## Arabidopsis thaliana PYR4 (Dihydroorotase, mitochondrial)

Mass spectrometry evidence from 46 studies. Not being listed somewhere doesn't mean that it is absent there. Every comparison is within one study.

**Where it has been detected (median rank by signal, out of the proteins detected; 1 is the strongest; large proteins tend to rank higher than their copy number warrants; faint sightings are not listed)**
seed; no. 1000 of 7800 (1 study)
root; no. 1100 of 5700 (6 studies, 920 to 3400)
cultured cells; no. 1400 of 5100 (2 studies, 1300 to 1500)
leaf epidermis; no. 1300 of 3700 (1 study)
whole plant; no. 1500 of 4600 (5 studies, 920 to 2400)
seedling; no. 1500 of 4200 (16 studies, middle half 1400 to 1900)
leaf epidermis (Arabidopsis thaliana with Fusarium graminearum); no. 1500 of 3600 (1 study)
leaf; no. 1400 of 3100 (6 studies, 1100 to 2900)
shoot; no. 1800 of 5200 (4 studies, 1300 to 2600)
cell suspension culture; no. 1900 of 4800 (1 study)
rosette; no. 1800 of 3800 (3 studies, 1100 to 1900)
seedling (Arabidopsis thaliana with Actinacidiphila cocklensis); no. 1600 of 2400 (1 study)

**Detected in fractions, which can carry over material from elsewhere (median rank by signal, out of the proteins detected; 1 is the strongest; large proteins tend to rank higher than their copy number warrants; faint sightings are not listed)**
leaf apoplast, apoplastic fluid (Arabidopsis thaliana with Albugo laibachii); no. 330 of 2000 (1 study)
leaf apoplast, apoplastic fluid; no. 480 of 1800 (1 study)
hypocotyl, cytosol; no. 620 of 2900 (1 study)
cell suspension culture, soluble fraction; no. 1300 of 6000 (1 study)

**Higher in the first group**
imbibed (48 h) vs after-ripened seeds, monosomal fraction — seeds of Arabidopsis thaliana accession Cvi-0 — 2.7-fold (n=3)
bpg2-2 mutant vs wild type — 3-day-old Arabidopsis thaliana seedlings — 1.6-fold (n=3)

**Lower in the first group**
cold (5 °C, 7 days) in the dark vs 20 °C at standard light, both with dexamethasone — leaves of hydroponically grown Arabidopsis thaliana Col-0 wild-type plants — 5.6-fold